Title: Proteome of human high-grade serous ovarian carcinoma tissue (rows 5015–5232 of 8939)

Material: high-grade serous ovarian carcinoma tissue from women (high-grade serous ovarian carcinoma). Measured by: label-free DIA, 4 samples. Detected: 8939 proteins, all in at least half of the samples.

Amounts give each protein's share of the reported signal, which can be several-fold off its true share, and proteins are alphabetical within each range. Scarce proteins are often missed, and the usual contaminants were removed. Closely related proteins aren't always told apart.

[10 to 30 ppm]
{"Symbol": "ACBD5", "Accession": "Q5T8D3", "Protein": "Acyl-CoA-binding domain-containing protein 5"}
{"Symbol": "ACP6", "Accession": "Q9NPH0", "Protein": "Lysophosphatidic acid phosphatase type 6"}
{"Symbol": "ACSL5", "Accession": "Q9ULC5", "Protein": "Long-chain-fatty-acid--CoA ligase 5"}
{"Symbol": "ADCY2", "Accession": "Q08462", "Protein": "Adenylate cyclase type 2"}
{"Symbol": "AFG2A", "Accession": "Q8NB90", "Protein": "ATPase family gene 2 protein homolog A"}
{"Symbol": "AFG2B", "Accession": "Q9BVQ7", "Protein": "ATPase family gene 2 protein homolog B"}
{"Symbol": "AGR3", "Accession": "Q8TD06", "Protein": "Anterior gradient protein 3"}
{"Symbol": "AMFR", "Accession": "Q9UKV5", "Protein": "E3 ubiquitin-protein ligase AMFR"}
{"Symbol": "ANG", "Accession": "P03950", "Protein": "Angiogenin"}
{"Symbol": "ANKZF1", "Accession": "Q9H8Y5", "Protein": "tRNA endonuclease ANKZF1"}
{"Symbol": "ARHGAP29", "Accession": "Q52LW3", "Protein": "Rho GTPase-activating protein 29"}
{"Symbol": "ARHGEF12", "Accession": "Q9NZN5", "Protein": "Rho guanine nucleotide exchange factor 12"}
{"Symbol": "ARID2", "Accession": "Q68CP9", "Protein": "AT-rich interactive domain-containing protein 2"}
{"Symbol": "ARIH2", "Accession": "O95376", "Protein": "E3 ubiquitin-protein ligase ARIH2"}
{"Symbol": "ARR3", "Accession": "P36575", "Protein": "Arrestin-C"}
{"Symbol": "ATE1", "Accession": "O95260", "Protein": "Arginyl-tRNA--protein transferase 1"}
{"Symbol": "ATP11C", "Accession": "Q8NB49", "Protein": "Phospholipid-transporting ATPase IG"}
{"Symbol": "ATP9A", "Accession": "O75110", "Protein": "Probable phospholipid-transporting ATPase IIA"}
{"Symbol": "ATPAF2", "Accession": "Q8N5M1", "Protein": "ATP synthase mitochondrial F1 complex assembly factor 2"}
{"Symbol": "B3GAT3", "Accession": "O94766", "Protein": "Galactosylgalactosylxylosylprotein 3-beta-glucuronosyltransferase 3"}
{"Symbol": "B3GLCT", "Accession": "Q6Y288", "Protein": "Beta-1,3-glucosyltransferase"}
{"Symbol": "BCAN", "Accession": "Q96GW7", "Protein": "Brevican core protein"}
{"Symbol": "BCL10", "Accession": "O95999", "Protein": "B-cell lymphoma/leukemia 10"}
{"Symbol": "BRAF", "Accession": "P15056", "Protein": "Serine/threonine-protein kinase B-raf"}
{"Symbol": "BYSL", "Accession": "Q13895", "Protein": "Bystin"}
{"Symbol": "C19orf25", "Accession": "Q9UFG5", "Protein": "UPF0449 protein C19orf25"}
{"Symbol": "C1orf122", "Accession": "Q6ZSJ8", "Protein": "Uncharacterized protein C1orf122"}
{"Symbol": "CACHD1", "Accession": "Q5VU97", "Protein": "VWFA and cache domain-containing protein 1"}
{"Symbol": "CARNMT1", "Accession": "Q8N4J0", "Protein": "Carnosine N-methyltransferase"}
{"Symbol": "CDK5RAP2", "Accession": "Q96SN8", "Protein": "CDK5 regulatory subunit-associated protein 2"}
{"Symbol": "CENPB", "Accession": "P07199", "Protein": "Major centromere autoantigen B"}
{"Symbol": "CERS5", "Accession": "Q8N5B7", "Protein": "Ceramide synthase 5"}
{"Symbol": "CHCHD6", "Accession": "Q9BRQ6", "Protein": "MICOS complex subunit MIC25"}
{"Symbol": "CHD7", "Accession": "Q9P2D1", "Protein": "Chromodomain-helicase-DNA-binding protein 7"}
{"Symbol": "CHEK1", "Accession": "O14757", "Protein": "Serine/threonine-protein kinase Chk1"}
{"Symbol": "CHMP4C", "Accession": "Q96CF2", "Protein": "Charged multivesicular body protein 4c"}
{"Symbol": "CHMP7", "Accession": "Q8WUX9", "Protein": "Charged multivesicular body protein 7"}
{"Symbol": "CHUK", "Accession": "O15111", "Protein": "Inhibitor of nuclear factor kappa-B kinase subunit alpha"}
{"Symbol": "CLC", "Accession": "Q05315", "Protein": "Galectin-10"}
{"Symbol": "CLEC11A", "Accession": "Q9Y240", "Protein": "C-type lectin domain family 11 member A"}
{"Symbol": "CLN5", "Accession": "O75503", "Protein": "Bis(monoacylglycero)phosphate synthase CLN5"}
{"Symbol": "CNNM3", "Accession": "Q8NE01", "Protein": "Metal transporter CNNM3"}
{"Symbol": "COG2", "Accession": "Q14746", "Protein": "Conserved oligomeric Golgi complex subunit 2"}
{"Symbol": "COMMD6", "Accession": "Q7Z4G1", "Protein": "COMM domain-containing protein 6"}
{"Symbol": "COMMD7", "Accession": "Q86VX2", "Protein": "COMM domain-containing protein 7"}
{"Symbol": "COPZ2", "Accession": "Q9P299", "Protein": "Coatomer subunit zeta-2"}
{"Symbol": "CRELD2", "Accession": "Q6UXH1", "Protein": "Protein disulfide isomerase CRELD2"}
{"Symbol": "CUX1", "Accession": "P39880", "Protein": "Homeobox protein cut-like 1"}
{"Symbol": "DDX59", "Accession": "Q5T1V6", "Protein": "Probable ATP-dependent RNA helicase DDX59"}
{"Symbol": "DHFR", "Accession": "P00374", "Protein": "Dihydrofolate reductase"}
{"Symbol": "DHX36", "Accession": "Q9H2U1", "Protein": "ATP-dependent DNA/RNA helicase DHX36"}
{"Symbol": "DNAJB12", "Accession": "Q9NXW2", "Protein": "DnaJ homolog subfamily B member 12"}
{"Symbol": "DNAJB2", "Accession": "P25686", "Protein": "DnaJ homolog subfamily B member 2"}
{"Symbol": "DVL3", "Accession": "Q92997", "Protein": "Segment polarity protein dishevelled homolog DVL-3"}
{"Symbol": "ECE1", "Accession": "P42892", "Protein": "Endothelin-converting enzyme 1"}
{"Symbol": "ECSIT", "Accession": "Q9BQ95", "Protein": "Evolutionarily conserved signaling intermediate in Toll pathway, mitochondrial"}
{"Symbol": "EEF1A2", "Accession": "Q05639", "Protein": "Elongation factor 1-alpha 2"}
{"Symbol": "ELMO3", "Accession": "Q96BJ8", "Protein": "Engulfment and cell motility protein 3"}
{"Symbol": "FASTKD5", "Accession": "Q7L8L6", "Protein": "FAST kinase domain-containing protein 5, mitochondrial"}
{"Symbol": "FCSK", "Accession": "Q8N0W3", "Protein": "L-fucose kinase"}
{"Symbol": "GBP4", "Accession": "Q96PP9", "Protein": "Guanylate-binding protein 4"}
{"Symbol": "GCHFR", "Accession": "P30047", "Protein": "GTP cyclohydrolase 1 feedback regulatory protein"}
{"Symbol": "GFAP", "Accession": "P14136", "Protein": "Glial fibrillary acidic protein"}
{"Symbol": "GFOD2", "Accession": "Q3B7J2", "Protein": "Glucose-fructose oxidoreductase domain-containing protein 2"}
{"Symbol": "GNG10", "Accession": "P50151", "Protein": "Guanine nucleotide-binding protein G(I)/G(S)/G(O) subunit gamma-10"}
{"Symbol": "GOLPH3L", "Accession": "Q9H4A5", "Protein": "Golgi phosphoprotein 3-like"}
{"Symbol": "GP1BB", "Accession": "P13224", "Protein": "Platelet glycoprotein Ib beta chain"}
{"Symbol": "GPC6", "Accession": "Q9Y625", "Protein": "Glypican-6"}
{"Symbol": "GSK3A", "Accession": "P49840", "Protein": "Glycogen synthase kinase-3 alpha"}
{"Symbol": "GTF2B", "Accession": "Q00403", "Protein": "Transcription initiation factor IIB"}
{"Symbol": "GTPBP6", "Accession": "O43824", "Protein": "Putative GTP-binding protein 6"}
{"Symbol": "HDDC3", "Accession": "Q8N4P3", "Protein": "Guanosine-3',5'-bis(diphosphate) 3'-pyrophosphohydrolase MESH1"}
{"Symbol": "HEATR5B", "Accession": "Q9P2D3", "Protein": "HEAT repeat-containing protein 5B"}
{"Symbol": "HERC2", "Accession": "O95714", "Protein": "E3 ubiquitin-protein ligase HERC2"}
{"Symbol": "HLCS", "Accession": "P50747", "Protein": "Biotin--protein ligase"}
{"Symbol": "HOPX", "Accession": "Q9BPY8", "Protein": "Homeodomain-only protein"}
{"Symbol": "HPS3", "Accession": "Q969F9", "Protein": "BLOC-2 complex member HPS3"}
{"Symbol": "HSPA12B", "Accession": "Q96MM6", "Protein": "Heat shock 70 kDa protein 12B"}
{"Symbol": "IGHV3-9/IGHV3-43D", "Accession": "P01782", "Protein": "Immunoglobulin heavy variable 3-9"}
{"Symbol": "IGSF8", "Accession": "Q969P0", "Protein": "Immunoglobulin superfamily member 8"}
{"Symbol": "INTS12", "Accession": "Q96CB8", "Protein": "Integrator complex subunit 12"}
{"Symbol": "INTS4", "Accession": "Q96HW7", "Protein": "Integrator complex subunit 4"}
{"Symbol": "IPO8", "Accession": "O15397", "Protein": "Importin-8"}
{"Symbol": "ISCA1", "Accession": "Q9BUE6", "Protein": "Iron-sulfur cluster assembly 1 homolog, mitochondrial"}
{"Symbol": "ITGA2", "Accession": "P17301", "Protein": "Integrin alpha-2"}
{"Symbol": "ITPR2", "Accession": "Q14571", "Protein": "Inositol 1,4,5-trisphosphate-gated calcium channel ITPR2"}
{"Symbol": "KCTD14", "Accession": "Q9BQ13", "Protein": "BTB/POZ domain-containing protein KCTD14"}
{"Symbol": "KCTD15", "Accession": "Q96SI1", "Protein": "BTB/POZ domain-containing protein KCTD15"}
{"Symbol": "KDELR1", "Accession": "P24390", "Protein": "ER lumen protein-retaining receptor 1"}
{"Symbol": "KIAA0319L", "Accession": "Q8IZA0", "Protein": "Dyslexia-associated protein KIAA0319-like protein"}
{"Symbol": "KIAA1143", "Accession": "Q96AT1", "Protein": "Uncharacterized protein KIAA1143"}
{"Symbol": "KIAA1671", "Accession": "Q9BY89", "Protein": "Uncharacterized protein KIAA1671"}
{"Symbol": "KIF22", "Accession": "Q14807", "Protein": "Kinesin-like protein KIF22"}
{"Symbol": "KRI1", "Accession": "Q8N9T8", "Protein": "Protein KRI1 homolog"}
{"Symbol": "KYNU", "Accession": "Q16719", "Protein": "Kynureninase"}
{"Symbol": "LIMD1", "Accession": "Q9UGP4", "Protein": "LIM domain-containing protein 1"}
{"Symbol": "LRCH2", "Accession": "Q5VUJ6", "Protein": "Leucine-rich repeat and calponin homology domain-containing protein 2"}
{"Symbol": "LRRC1", "Accession": "Q9BTT6", "Protein": "Leucine-rich repeat-containing protein 1"}
{"Symbol": "LSM14B", "Accession": "Q9BX40", "Protein": "Protein LSM14 homolog B"}
{"Symbol": "MAD2L1BP", "Accession": "Q15013", "Protein": "MAD2L1-binding protein"}
{"Symbol": "MAP4K1", "Accession": "Q92918", "Protein": "Mitogen-activated protein kinase kinase kinase kinase 1"}
{"Symbol": "MAP4K4", "Accession": "O95819", "Protein": "Mitogen-activated protein kinase kinase kinase kinase 4"}
{"Symbol": "MAP4K5", "Accession": "Q9Y4K4", "Protein": "Mitogen-activated protein kinase kinase kinase kinase 5"}
{"Symbol": "MCUR1", "Accession": "Q96AQ8", "Protein": "Mitochondrial calcium uniporter regulator 1"}
{"Symbol": "MED12", "Accession": "Q93074", "Protein": "Mediator of RNA polymerase II transcription subunit 12"}
{"Symbol": "MED14", "Accession": "O60244", "Protein": "Mediator of RNA polymerase II transcription subunit 14"}
{"Symbol": "MED16", "Accession": "Q9Y2X0", "Protein": "Mediator of RNA polymerase II transcription subunit 16"}
{"Symbol": "MED25", "Accession": "Q71SY5", "Protein": "Mediator of RNA polymerase II transcription subunit 25"}
{"Symbol": "MED29", "Accession": "Q9NX70", "Protein": "Mediator of RNA polymerase II transcription subunit 29"}
{"Symbol": "MIOS", "Accession": "Q9NXC5", "Protein": "GATOR2 complex protein MIOS"}
{"Symbol": "MOB2", "Accession": "Q70IA6", "Protein": "MOB kinase activator 2"}
{"Symbol": "MOB3A", "Accession": "Q96BX8", "Protein": "MOB kinase activator 3A"}
{"Symbol": "MOCS2", "Accession": "O96033", "Protein": "Molybdopterin synthase sulfur carrier subunit"}
{"Symbol": "MRPL32", "Accession": "Q9BYC8", "Protein": "Large ribosomal subunit protein bL32m"}
{"Symbol": "MTFP1", "Accession": "Q9UDX5", "Protein": "Mitochondrial fission process protein 1"}
{"Symbol": "MTFR1L", "Accession": "Q9H019", "Protein": "Mitochondrial fission regulator 1-like"}
{"Symbol": "NBEAL1", "Accession": "Q6ZS30", "Protein": "Neurobeachin-like protein 1"}
{"Symbol": "NMRK1", "Accession": "Q9NWW6", "Protein": "Nicotinamide riboside kinase 1"}
{"Symbol": "NOL11", "Accession": "Q9H8H0", "Protein": "Nucleolar protein 11"}
{"Symbol": "NPC1", "Accession": "O15118", "Protein": "NPC intracellular cholesterol transporter 1"}
{"Symbol": "NR2F6", "Accession": "P10588", "Protein": "Nuclear receptor subfamily 2 group F member 6"}
{"Symbol": "OARD1", "Accession": "Q9Y530", "Protein": "ADP-ribose glycohydrolase OARD1"}
{"Symbol": "OTUD6B", "Accession": "Q8N6M0", "Protein": "Deubiquitinase OTUD6B"}
{"Symbol": "OTULIN", "Accession": "Q96BN8", "Protein": "Ubiquitin thioesterase otulin"}
{"Symbol": "OXLD1", "Accession": "Q5BKU9", "Protein": "Oxidoreductase-like domain-containing protein 1"}
{"Symbol": "PACS2", "Accession": "Q86VP3", "Protein": "Phosphofurin acidic cluster sorting protein 2"}
{"Symbol": "PBLD", "Accession": "P30039", "Protein": "Phenazine biosynthesis-like domain-containing protein"}
{"Symbol": "PBX3", "Accession": "P40426", "Protein": "Pre-B-cell leukemia transcription factor 3"}
{"Symbol": "PDRG1", "Accession": "Q9NUG6", "Protein": "p53 and DNA damage-regulated protein 1"}
{"Symbol": "PHACTR4", "Accession": "Q8IZ21", "Protein": "Phosphatase and actin regulator 4"}
{"Symbol": "PLCG2", "Accession": "P16885", "Protein": "1-phosphatidylinositol 4,5-bisphosphate phosphodiesterase gamma-2"}
{"Symbol": "POLB", "Accession": "P06746", "Protein": "DNA polymerase beta"}
{"Symbol": "POLR3F", "Accession": "Q9H1D9", "Protein": "DNA-directed RNA polymerase III subunit RPC6"}
{"Symbol": "POP7", "Accession": "O75817", "Protein": "Ribonuclease P protein subunit p20"}
{"Symbol": "PPP1R14A", "Accession": "Q96A00", "Protein": "Protein phosphatase 1 regulatory subunit 14A"}
{"Symbol": "PPP4R3B", "Accession": "Q5MIZ7", "Protein": "Serine/threonine-protein phosphatase 4 regulatory subunit 3B"}
{"Symbol": "PREPL", "Accession": "Q4J6C6", "Protein": "Prolyl endopeptidase-like"}
{"Symbol": "PSME3IP1", "Accession": "Q9GZU8", "Protein": "PSME3-interacting protein"}
{"Symbol": "PSMG3", "Accession": "Q9BT73", "Protein": "Proteasome assembly chaperone 3"}
{"Symbol": "PTPRA", "Accession": "P18433", "Protein": "Receptor-type tyrosine-protein phosphatase alpha"}
{"Symbol": "PTPRG", "Accession": "P23470", "Protein": "Receptor-type tyrosine-protein phosphatase gamma"}
{"Symbol": "PXMP2", "Accession": "Q9NR77", "Protein": "Peroxisomal membrane protein 2"}
{"Symbol": "RBCK1", "Accession": "Q9BYM8", "Protein": "RanBP-type and C3HC4-type zinc finger-containing protein 1"}
{"Symbol": "RBPJ", "Accession": "Q06330", "Protein": "Recombining binding protein suppressor of hairless"}
{"Symbol": "RBPMS", "Accession": "Q93062", "Protein": "RNA-binding protein with multiple splicing"}
{"Symbol": "RGL2", "Accession": "O15211", "Protein": "Ral guanine nucleotide dissociation stimulator-like 2"}
{"Symbol": "RHOB", "Accession": "P62745", "Protein": "Rho-related GTP-binding protein RhoB"}
{"Symbol": "RIPK3", "Accession": "Q9Y572", "Protein": "Receptor-interacting serine/threonine-protein kinase 3"}
{"Symbol": "RNASEH2C", "Accession": "Q8TDP1", "Protein": "Ribonuclease H2 subunit C"}
{"Symbol": "RNF14", "Accession": "Q9UBS8", "Protein": "E3 ubiquitin-protein ligase RNF14"}
{"Symbol": "S100B", "Accession": "P04271", "Protein": "Protein S100-B"}
{"Symbol": "SARG", "Accession": "Q9BW04", "Protein": "Specifically androgen-regulated gene protein"}
{"Symbol": "SASH3", "Accession": "O75995", "Protein": "SAM and SH3 domain-containing protein 3"}
{"Symbol": "SCARB1", "Accession": "Q8WTV0", "Protein": "Scavenger receptor class B member 1"}
{"Symbol": "SELENOM", "Accession": "Q8WWX9", "Protein": "Selenoprotein M"}
{"Symbol": "SELENOP", "Accession": "P49908", "Protein": "Selenoprotein P"}
{"Symbol": "SELENOS", "Accession": "Q9BQE4", "Protein": "Selenoprotein S"}
{"Symbol": "SEPSECS", "Accession": "Q9HD40", "Protein": "O-phosphoseryl-tRNA(Sec) selenium transferase"}
{"Symbol": "SH2D4A", "Accession": "Q9H788", "Protein": "SH2 domain-containing protein 4A"}
{"Symbol": "SIGIRR", "Accession": "Q6IA17", "Protein": "Single Ig IL-1-related receptor"}
{"Symbol": "SLC11A2", "Accession": "P49281", "Protein": "Natural resistance-associated macrophage protein 2"}
{"Symbol": "SLC12A4", "Accession": "Q9UP95", "Protein": "Solute carrier family 12 member 4"}
{"Symbol": "SLC17A5", "Accession": "Q9NRA2", "Protein": "Sialin"}
{"Symbol": "SLC25A19", "Accession": "Q9HC21", "Protein": "Mitochondrial thiamine pyrophosphate carrier"}
{"Symbol": "SLC25A36", "Accession": "Q96CQ1", "Protein": "Solute carrier family 25 member 36"}
{"Symbol": "SLMAP", "Accession": "Q14BN4", "Protein": "Sarcolemmal membrane-associated protein"}
{"Symbol": "SMIM1", "Accession": "B2RUZ4", "Protein": "Small integral membrane protein 1"}
{"Symbol": "SMIM11", "Accession": "P58511", "Protein": "Small integral membrane protein 11"}
{"Symbol": "SNRNP27", "Accession": "Q8WVK2", "Protein": "U4/U6.U5 small nuclear ribonucleoprotein 27 kDa protein"}
{"Symbol": "SORCS2", "Accession": "Q96PQ0", "Protein": "VPS10 domain-containing receptor SorCS2"}
{"Symbol": "SP3", "Accession": "Q02447", "Protein": "Transcription factor Sp3"}
{"Symbol": "SPART", "Accession": "Q8N0X7", "Protein": "Spartin"}
{"Symbol": "SPATA20", "Accession": "Q8TB22", "Protein": "Spermatogenesis-associated protein 20"}
{"Symbol": "SPG7", "Accession": "Q9UQ90", "Protein": "Mitochondrial inner membrane m-AAA protease component paraplegin"}
{"Symbol": "SRCAP", "Accession": "Q6ZRS2", "Protein": "Helicase SRCAP"}
{"Symbol": "STRN4", "Accession": "Q9NRL3", "Protein": "Striatin-4"}
{"Symbol": "SYNPO2", "Accession": "Q9UMS6", "Protein": "Synaptopodin-2"}
{"Symbol": "TAB1", "Accession": "Q15750", "Protein": "TGF-beta-activated kinase 1 and MAP3K7-binding protein 1"}
{"Symbol": "TAF1", "Accession": "P21675", "Protein": "Transcription initiation factor TFIID subunit 1"}
{"Symbol": "TAF7", "Accession": "Q15545", "Protein": "Transcription initiation factor TFIID subunit 7"}
{"Symbol": "TBC1D17", "Accession": "Q9HA65", "Protein": "TBC1 domain family member 17"}
{"Symbol": "TBC1D2B", "Accession": "Q9UPU7", "Protein": "TBC1 domain family member 2B"}
{"Symbol": "TBCEL", "Accession": "Q5QJ74", "Protein": "Tubulin-specific chaperone cofactor E-like protein"}
{"Symbol": "TELO2", "Accession": "Q9Y4R8", "Protein": "Telomere length regulation protein TEL2 homolog"}
{"Symbol": "TFEB", "Accession": "P19484", "Protein": "Transcription factor EB"}
{"Symbol": "THG1L", "Accession": "Q9NWX6", "Protein": "Probable tRNA(His) guanylyltransferase"}
{"Symbol": "TIMM17B", "Accession": "O60830", "Protein": "Mitochondrial import inner membrane translocase subunit Tim17-B"}
{"Symbol": "TKTL1", "Accession": "P51854", "Protein": "Transketolase-like protein 1"}
{"Symbol": "TLR3", "Accession": "O15455", "Protein": "Toll-like receptor 3"}
{"Symbol": "TMEM177", "Accession": "Q53S58", "Protein": "Transmembrane protein 177"}
{"Symbol": "TMEM208", "Accession": "Q9BTX3", "Protein": "Transmembrane protein 208"}
{"Symbol": "TMEM223", "Accession": "A0PJW6", "Protein": "Transmembrane protein 223"}
{"Symbol": "TMEM245", "Accession": "Q9H330", "Protein": "Transmembrane protein 245"}
{"Symbol": "TP53", "Accession": "P04637", "Protein": "Cellular tumor antigen p53"}
{"Symbol": "TRAF6", "Accession": "Q9Y4K3", "Protein": "TNF receptor-associated factor 6"}
{"Symbol": "TRAPPC2L", "Accession": "Q9UL33", "Protein": "Trafficking protein particle complex subunit 2-like protein"}
{"Symbol": "TRIM33", "Accession": "Q9UPN9", "Protein": "E3 ubiquitin-protein ligase TRIM33"}
{"Symbol": "TRIP10", "Accession": "Q15642", "Protein": "Cdc42-interacting protein 4"}
{"Symbol": "TRMT6", "Accession": "Q9UJA5", "Protein": "tRNA (adenine(58)-N(1))-methyltransferase non-catalytic subunit TRM6"}
{"Symbol": "TTC19", "Accession": "Q6DKK2", "Protein": "Tetratricopeptide repeat protein 19, mitochondrial"}
{"Symbol": "TTC4", "Accession": "O95801", "Protein": "Tetratricopeptide repeat protein 4"}
{"Symbol": "TUBGCP3", "Accession": "Q96CW5", "Protein": "Gamma-tubulin complex component 3"}
{"Symbol": "TUSC2", "Accession": "O75896", "Protein": "Tumor suppressor candidate 2"}
{"Symbol": "TXNDC15", "Accession": "Q96J42", "Protein": "Thioredoxin domain-containing protein 15"}
{"Symbol": "UBAP2", "Accession": "Q5T6F2", "Protein": "Ubiquitin-associated protein 2"}
{"Symbol": "UBE2J1", "Accession": "Q9Y385", "Protein": "Ubiquitin-conjugating enzyme E2 J1"}
{"Symbol": "UBR5", "Accession": "O95071", "Protein": "E3 ubiquitin-protein ligase UBR5"}
{"Symbol": "UPF3B", "Accession": "Q9BZI7", "Protein": "Regulator of nonsense transcripts 3B"}
{"Symbol": "VPS33B", "Accession": "Q9H267", "Protein": "Vacuolar protein sorting-associated protein 33B"}
{"Symbol": "VPS37A", "Accession": "Q8NEZ2", "Protein": "Vacuolar protein sorting-associated protein 37A"}
{"Symbol": "VPS50", "Accession": "Q96JG6", "Protein": "Syndetin"}
{"Symbol": "VSIG4", "Accession": "Q9Y279", "Protein": "V-set and immunoglobulin domain-containing protein 4"}
{"Symbol": "ZDHHC17", "Accession": "Q8IUH5", "Protein": "Palmitoyltransferase ZDHHC17"}
{"Symbol": "ZFP36L1", "Accession": "Q07352", "Protein": "mRNA decay activator protein ZFP36L1"}
{"Symbol": "ZMAT2", "Accession": "Q96NC0", "Protein": "Zinc finger matrin-type protein 2"}
{"Symbol": "ZNF579", "Accession": "Q8NAF0", "Protein": "Zinc finger protein 579"}
{"Symbol": "ZNF800", "Accession": "Q2TB10", "Protein": "Zinc finger protein 800"}
{"Symbol": "ZNG1A", "Accession": "Q9BRT8", "Protein": "Zinc-regulated GTPase metalloprotein activator 1A"}